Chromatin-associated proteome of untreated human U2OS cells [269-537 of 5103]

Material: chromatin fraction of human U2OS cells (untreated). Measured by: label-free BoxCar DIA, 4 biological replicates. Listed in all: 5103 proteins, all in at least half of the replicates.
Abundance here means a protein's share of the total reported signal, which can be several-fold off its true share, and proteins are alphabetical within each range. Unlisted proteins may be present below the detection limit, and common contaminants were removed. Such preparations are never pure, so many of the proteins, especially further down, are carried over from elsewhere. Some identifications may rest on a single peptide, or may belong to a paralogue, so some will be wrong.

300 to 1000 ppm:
ACTR3, Actin-related protein 3 [P61158]
ADNP, Activity-dependent neuroprotector homeobox protein [Q9H2P0]
AHNAK, Neuroblast differentiation-associated protein AHNAK [Q09666]
ALDH18A1, Delta-1-pyrroline-5-carboxylate synthase [P54886]
AP2A2/AP2A1, AP-2 complex subunit alpha-2 [O94973]
AP2B1, AP-2 complex subunit beta [P63010]
APOBEC3B, DNA dC->dU-editing enzyme APOBEC-3B [Q9UH17]
ARGLU1, Arginine and glutamate-rich protein 1 [Q9NWB6]
ARPC2, Actin-related protein 2/3 complex subunit 2 [O15144]
ARPC4, Actin-related protein 2/3 complex subunit 4 [P59998]
ATAD2, ATPase family AAA domain-containing protein 2 [Q6PL18]
ATP1A1, Sodium/potassium-transporting ATPase subunit alpha-1 [P05023]
BAZ2A, Bromodomain adjacent to zinc finger domain protein 2A [Q9UIF9]
BMS1, Ribosome biogenesis protein BMS1 homolog [Q14692]
BUD31, Protein BUD31 homolog [P41223]
C1QBP, Complement component 1 Q subcomponent-binding protein, mitochondrial [Q07021]
CALM1/CALM2/CALM3, Calmodulin-1 [P0DP23]
CALR, Calreticulin [P27797]
CAPZA1, F-actin-capping protein subunit alpha-1 [P52907]
CAPZA2/CAPZA1, F-actin-capping protein subunit alpha-2 [P47755]
CCT3, T-complex protein 1 subunit gamma [P49368]
CCT5, T-complex protein 1 subunit epsilon [P48643]
CCT7, T-complex protein 1 subunit eta [Q99832]
CEBPZ, CCAAT/enhancer-binding protein zeta [Q03701]
CELF1, CUGBP Elav-like family member 1 [Q92879]
CHAMP1, Chromosome alignment-maintaining phosphoprotein 1 [Q96JM3]
CHD1/CHD2/CHD9/…, Chromodomain-helicase-DNA-binding protein 1 [O14646]
CIRBP, Cold-inducible RNA-binding protein [Q14011]
COL12A1, Collagen alpha-1(XII) chain [Q99715]
COLGALT2, Procollagen galactosyltransferase 2 [Q8IYK4]
CORO1B, Coronin-1B [Q9BR76]
CPSF2, Cleavage and polyadenylation specificity factor subunit 2 [Q9P2I0]
CS, Citrate synthase, mitochondrial [O75390]
CSNK2B, Casein kinase II subunit beta [P67870]
CSRP1, Cysteine and glycine-rich protein 1 [P21291]
CSTF1, Cleavage stimulation factor subunit 1 [Q05048]
CSTF2, Cleavage stimulation factor subunit 2 [P33240]
CTNNBL1, Beta-catenin-like protein 1 [Q8WYA6]
CTTN, Src substrate cortactin [Q14247]
DCAF13, DDB1- and CUL4-associated factor 13 [Q9NV06]
DDX1, ATP-dependent RNA helicase DDX1 [Q92499]
DDX18, ATP-dependent RNA helicase DDX18 [Q9NVP1]
DDX23, Probable ATP-dependent RNA helicase DDX23 [Q9BUQ8]
DDX46, Probable ATP-dependent RNA helicase DDX46 [Q7L014]
DDX54, ATP-dependent RNA helicase DDX54 [Q8TDD1]
DHX30, ATP-dependent RNA helicase DHX30 [Q7L2E3]
DNAJB11, DnaJ homolog subfamily B member 11 [Q9UBS4]
DNAJC8, DnaJ homolog subfamily C member 8 [O75937]
DNMT1, DNA (cytosine-5)-methyltransferase 1 [P26358]
DNTTIP2, Deoxynucleotidyltransferase terminal-interacting protein 2 [Q5QJE6]
DPYSL5, Dihydropyrimidinase-related protein 5 [Q9BPU6]
DUSP15, Dual specificity protein phosphatase 15 [Q9H1R2]
DYNC1H1, Cytoplasmic dynein 1 heavy chain 1 [Q14204]
EEF1A1, Elongation factor 1-alpha 1 [P68104]
EIF2S1, Eukaryotic translation initiation factor 2 subunit 1 [P05198]
EIF3B, Eukaryotic translation initiation factor 3 subunit B [P55884]
EIF3E, Eukaryotic translation initiation factor 3 subunit E [P60228]
EIF4B, Eukaryotic translation initiation factor 4B [P23588]
ENAH, Protein enabled homolog [Q8N8S7]
ERH, Enhancer of rudimentary homolog [P84090]
EXOSC10, Exosome complex component 10 [Q01780]
EXOSC4, Exosome complex component RRP41 [Q9NPD3]
EXOSC9, Exosome complex component RRP45 [Q06265]
FAM98B/FAM98A, Protein FAM98B [Q52LJ0]
FDXR, NADPH:adrenodoxin oxidoreductase, mitochondrial [P22570]
FHL2, Four and a half LIM domains protein 2 [Q14192]
FUBP3, Far upstream element-binding protein 3 [Q96I24]
GNB3/GNB1/GNB2/…, Guanine nucleotide-binding protein G(I)/G(S)/G(T) subunit beta-3 [P16520]
GOT2, Aspartate aminotransferase, mitochondrial [P00505]
GRWD1, Glutamate-rich WD repeat-containing protein 1 [Q9BQ67]
H1-2/H1-1, Histone H1.2 [P16403]
H2BC11/H2BC3, Histone H2B type 1-J [P06899]
HEATR1, HEAT repeat-containing protein 1 [Q9H583]
HSP90AA1/HSP90AB1/HSP90AB2P, Heat shock protein HSP 90-alpha [P07900]
HSP90B1, Endoplasmin [P14625]
HSPA1A/HSPA1B, Heat shock 70 kDa protein 1A [P0DMV8]
HSPA6, Heat shock 70 kDa protein 6 [P17066]
ILK, Scaffold protein ILK [Q13418]
IMP4, U3 small nucleolar ribonucleoprotein protein IMP4 [Q96G21]
KDM2A, Lysine-specific demethylase 2A [Q9Y2K7]
KPNA2, Importin subunit alpha-1 [P52292]
KPNB1, Importin subunit beta-1 [Q14974]
KRI1, Protein KRI1 homolog [Q8N9T8]
KRT18, Keratin, type I cytoskeletal 18 [P05783]
LAS1L, Ribosomal biogenesis protein LAS1L [Q9Y4W2]
LIMS1, LIM and senescent cell antigen-like-containing domain protein 1 [P48059]
LMF1, Isoform of Q96S06, Lipase maturation factor [H3BVI4]
LMNB2, Lamin-B2 [Q03252]
LMO7, LIM domain only protein 7 [Q8WWI1]
LRPPRC, Leucine-rich PPR motif-containing protein, mitochondrial [P42704]
LSM8, U6 snRNA-associated Sm-like protein LSm8 [O95777]
LUC7L2, Putative RNA-binding protein Luc7-like 2 [Q9Y383]
MCM3, DNA replication licensing factor MCM3 [P25205]
MCM5, DNA replication licensing factor MCM5 [P33992]
MFAP1, Microfibrillar-associated protein 1 [P55081]
MISP, Mitotic interactor and substrate of PLK1 [Q8IVT2]
MYEF2, Myelin expression factor 2 [Q9P2K5]
MYL6, Myosin light polypeptide 6 [P60660]
NAT10, RNA cytidine acetyltransferase [Q9H0A0]
NCBP1, Nuclear cap-binding protein subunit 1 [Q09161]
NCBP2, Nuclear cap-binding protein subunit 2 [P52298]
NCBP3, Nuclear cap-binding protein subunit 3 [Q53F19]
NEXN, Nexilin [Q0ZGT2]
NIP7, 60S ribosome subunit biogenesis protein NIP7 homolog [Q9Y221]
NOC4L, Nucleolar complex protein 4 homolog [Q9BVI4]
NOL10, Nucleolar protein 10 [Q9BSC4]
NUP107, Nuclear pore complex protein Nup107 [P57740]
NUP133, Nuclear pore complex protein Nup133 [Q8WUM0]
NUP160, Nuclear pore complex protein Nup160 [Q12769]
NUP205, Nuclear pore complex protein Nup205 [Q92621]
NUP37, Nucleoporin Nup37 [Q8NFH4]
NUP43, Nucleoporin Nup43 [Q8NFH3]
NUP54, Nucleoporin p54 [Q7Z3B4]
NUP98, Nuclear pore complex protein Nup98-Nup96 [P52948]
NXF1, Nuclear RNA export factor 1 [Q9UBU9]
P4HB, Protein disulfide-isomerase [P07237]
PABPC4, Polyadenylate-binding protein 4 [Q13310]
PBRM1, Protein polybromo-1 [Q86U86]
PCBP1/PCBP2, Poly(rC)-binding protein 1 [Q15365]
PCBP2, Poly(rC)-binding protein 2 [Q15366]
PDHA1, Pyruvate dehydrogenase E1 component subunit alpha, somatic form, mitochondrial [P08559]
PELP1, Proline-, glutamic acid- and leucine-rich protein 1 [Q8IZL8]
PES1, Pescadillo homolog [O00541]
PGAM5, Serine/threonine-protein phosphatase PGAM5, mitochondrial [Q96HS1]
PHF14, PHD finger protein 14 [O94880]
PHF5A, PHD finger-like domain-containing protein 5A [Q7RTV0]
PHIP, PH-interacting protein [Q8WWQ0]
POGZ, Pogo transposable element with ZNF domain [Q7Z3K3]
POLR2B, DNA-directed RNA polymerase II subunit RPB2 [P30876]
POLR2F, DNA-directed RNA polymerases I, II, and III subunit RPABC2 [P61218]
POLR2G, DNA-directed RNA polymerase II subunit RPB7 [P62487]
POLR2I, DNA-directed RNA polymerase II subunit RPB9 [P36954]
PPHLN1, Periphilin-1 [Q8NEY8]
PPIE, Peptidyl-prolyl cis-trans isomerase E [Q9UNP9]
PPP1R18, Phostensin [Q6NYC8]
PQBP1, Polyglutamine-binding protein 1 [O60828]
PRKDC, DNA-dependent protein kinase catalytic subunit [P78527]
PRPF4, U4/U6 small nuclear ribonucleoprotein Prp4 [O43172]
PRPF6, Pre-mRNA-processing factor 6 [O94906]
PTBP3/PTBP1, Polypyrimidine tract-binding protein 3 [O95758]
PUF60, Poly(U)-binding-splicing factor PUF60 [Q9UHX1]
PUM3, Pumilio homolog 3 [Q15397]
PWP2, Periodic tryptophan protein 2 homolog [Q15269]
RAB13/RAB15/RAB8A/…, Ras-related protein Rab-13 [P51153]
RAC2/RAC1, Ras-related C3 botulinum toxin substrate 2 [P15153]
RAE1, mRNA export factor RAE1 [P78406]
RANBP2/RGPD5, E3 SUMO-protein ligase RanBP2 [P49792]
RBM10, RNA-binding protein 10 [P98175]
RBM15, RNA-binding protein 15 [Q96T37]
RBM17, Splicing factor 45 [Q96I25]
RBM22, Pre-mRNA-splicing factor RBM22 [Q9NW64]
RBM6/RBM10, RNA-binding protein 6 [P78332]
RBMXL1, RNA binding motif protein, X-linked-like-1 [Q96E39]
RCL1, RNA 3'-terminal phosphate cyclase-like protein [Q9Y2P8]
RFC5, Replication factor C subunit 5 [P40937]
RPA3, Replication protein A 14 kDa subunit [P35244]
RPL10, Large ribosomal subunit protein uL16 [P27635]
RPL10A, Large ribosomal subunit protein uL1 [P62906]
RPL13, Large ribosomal subunit protein eL13 [P26373]
RPL15, Large ribosomal subunit protein eL15 [P61313]
RPL27A, Large ribosomal subunit protein uL15 [P46776]
RPL3, Large ribosomal subunit protein uL3 [P39023]
RPL4, Large ribosomal subunit protein uL4 [P36578]
RPL7, Large ribosomal subunit protein uL30 [P18124]
RPL9, Large ribosomal subunit protein uL6 [P32969]
RPLP0, Large ribosomal subunit protein uL10 [P05388]
RPN1, Dolichyl-diphosphooligosaccharide--protein glycosyltransferase subunit 1 [P04843]
RPS13, Small ribosomal subunit protein uS15 [P62277]
RPS15A, Small ribosomal subunit protein uS8 [P62244]
RPS16, Small ribosomal subunit protein uS9 [P62249]
RPS18, Small ribosomal subunit protein uS13 [P62269]
RPS3, Small ribosomal subunit protein uS3 [P23396]
RPS4X, Small ribosomal subunit protein eS4, X isoform [P62701]
RPS5, Small ribosomal subunit protein uS7 [P46782]
RTCB, RNA-splicing ligase RtcB homolog [Q9Y3I0]
RUVBL2, RuvB-like 2 [Q9Y230]
SART1, U4/U6.U5 tri-snRNP-associated protein 1 [O43290]
SEPTIN7, Septin-7 [Q16181]
SLC25A3, Solute carrier family 25 member 3 [Q00325]
SMARCA2/SMARCA4, SWI/SNF-related matrix-associated actin-dependent regulator of chromatin subfamily A member 2 [P51531]
SMARCA4, SWI/SNF-related matrix-associated actin-dependent regulator of chromatin subfamily A member 4 [P51532]
SMARCC1, SWI/SNF complex subunit SMARCC1 [Q92922]
SMARCD2, SWI/SNF-related matrix-associated actin-dependent regulator of chromatin subfamily D member 2 [Q92925]
SMCHD1, Structural maintenance of chromosomes flexible hinge domain-containing protein 1 [A6NHR9]
SND1, Staphylococcal nuclease domain-containing protein 1 [Q7KZF4]
SNRPF, Small nuclear ribonucleoprotein F [P62306]
SON, Protein SON [P18583]
SPOUT1, 28S rRNA (uridine-N(3))-methyltransferase [Q5T280]
SREK1, Splicing regulatory glutamine/lysine-rich protein 1 [Q8WXA9]
SRRM2, Serine/arginine repetitive matrix protein 2 [Q9UQ35]
STAG1, Cohesin subunit SA-1 [Q8WVM7]
STAG2, Cohesin subunit SA-2 [Q8N3U4]
SUPT4H1, Transcription elongation factor SPT4 [P63272]
SUPT5H, Transcription elongation factor SPT5 [O00267]
TARS1, Threonine--tRNA ligase 1, cytoplasmic [P26639]
TBL3, Transducin beta-like protein 3 [Q12788]
TCP1, T-complex protein 1 subunit alpha [P17987]
TFRC, Transferrin receptor protein 1 [P02786]
TIA1, Cytotoxic granule associated RNA binding protein TIA1 [P31483]
TJP1, Tight junction protein 1 [Q07157]
TJP2, Tight junction protein 2 [Q9UDY2]
TMEM109, Voltage-gated monoatomic cation channel TMEM109 [Q9BVC6]
TPM2/TPM1, Tropomyosin beta chain [P07951]
TUBA4A, Tubulin alpha-4A chain [P68366]
TUBB/TUBB4B/TUBB3, Tubulin beta chain [P07437]
TUBB8B/TUBB/TUBB4B/…, Tubulin beta 8B [A6NNZ2]
UFD1, Ubiquitin recognition factor in ER-associated degradation protein 1 [Q92890]
UHRF1, E3 ubiquitin-protein ligase UHRF1 [Q96T88]
UHRF2/UHRF1, E3 ubiquitin-protein ligase UHRF2 [Q96PU4]
UTP15, U3 small nucleolar RNA-associated protein 15 homolog [Q8TED0]
UTP18, U3 small nucleolar RNA-associated protein 18 homolog [Q9Y5J1]
UTP3, Something about silencing protein 10 [Q9NQZ2]
UTP4, U3 small nucleolar RNA-associated protein 4 homolog [Q969X6]
VCP, Transitional endoplasmic reticulum ATPase [P55072]
WDR3, WD repeat-containing protein 3 [Q9UNX4]
WDR36, WD repeat-containing protein 36 [Q8NI36]
WDR43, WD repeat-containing protein 43 [Q15061]
WDR82, WD repeat-containing protein 82 [Q6UXN9]
XPC, DNA repair protein complementing XP-C cells [Q01831]
YBX1, Y-box-binding protein 1 [P67809]
YWHAE, 14-3-3 protein epsilon [P62258]
YWHAQ/YWHAB/SFN/…, 14-3-3 protein theta [P27348]
ZC3H11A, Zinc finger CCCH domain-containing protein 11A [O75152]
ZC3H13, Zinc finger CCCH domain-containing protein 13 [Q5T200]
ZCCHC8, Zinc finger CCHC domain-containing protein 8 [Q6NZY4]
ZMAT2, Zinc finger matrin-type protein 2 [Q96NC0]
ZNF326, DBIRD complex subunit ZNF326 [Q5BKZ1]
ZNF638, Zinc finger protein 638 [Q14966]

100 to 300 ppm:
ACTBL2, Beta-actin-like protein 2 [Q562R1]
ADNP2, Activity-dependent neuroprotector homeobox protein 2 [Q6IQ32]
ARID1A, AT-rich interactive domain-containing protein 1A [O14497]
CHAF1A, Chromatin assembly factor 1 subunit A [Q13111]
DDX47, Probable ATP-dependent RNA helicase DDX47 [Q9H0S4]
EPB41L2, Band 4.1-like protein 2 [O43491]
EXOSC2, Exosome complex component RRP4 [Q13868]
FSCN1, Fascin [Q16658]
GANAB, Neutral alpha-glucosidase AB [Q14697]
GNAI2/GNAI3/GNAI1, Guanine nucleotide-binding protein G(i) subunit alpha-2 [P04899]
GNB1/GNB2/GNB4, Guanine nucleotide-binding protein G(I)/G(S)/G(T) subunit beta-1 [P62873]
GTF2I, General transcription factor II-I [P78347]
KHSRP/FUBP1/FUBP3, Far upstream element-binding protein 2 [Q92945]
LUC7L, Putative RNA-binding protein Luc7-like 1 [Q9NQ29]
MCM2, DNA replication licensing factor MCM2 [P49736]
MYL9, Myosin regulatory light polypeptide 9 [P24844]
MYO1C, Unconventional myosin-Ic [O00159]
NUDT16L1, Tudor-interacting repair regulator protein [Q9BRJ7]
NUP88, Nuclear pore complex protein Nup88 [Q99567]
PALLD, Palladin [Q8WX93]
PARN, Poly(A)-specific ribonuclease PARN [O95453]
PCBP4/PCBP1/PCBP2, Poly(rC)-binding protein 4 [P57723]
PDHB, Pyruvate dehydrogenase E1 component subunit beta, mitochondrial [P11177]
PDIA3, Protein disulfide-isomerase A3 [P30101]
POLR1C, DNA-directed RNA polymerases I and III subunit RPAC1 [O15160]
POLR1D, DNA-directed RNA polymerases I and III subunit RPAC2 [P0DPB6]
PPIG, Peptidyl-prolyl cis-trans isomerase G [Q13427]
PRDX1/PRDX4, Peroxiredoxin-1 [Q06830]
PRMT1, Protein arginine N-methyltransferase 1 [Q99873]
RECQL, ATP-dependent DNA helicase Q1 [P46063]
RPA1, Replication protein A 70 kDa DNA-binding subunit [P27694]
RPL18, Large ribosomal subunit protein eL18 [Q07020]
RPL26, Large ribosomal subunit protein uL24 [P61254]
RPL35A, Large ribosomal subunit protein eL33 [P18077]
RRP7A, Ribosomal RNA-processing protein 7 homolog A [Q9Y3A4]
RSL1D1, Ribosomal L1 domain-containing protein 1 [O76021]
SEH1L, Nucleoporin SEH1 [Q96EE3]
THOC2, THO complex subunit 2 [Q8NI27]
TUBA1A, Tubulin alpha-1A chain [Q71U36]
WDR18, WD repeat-containing protein 18 [Q9BV38]
ZNF185, Zinc finger protein 185 [O15231]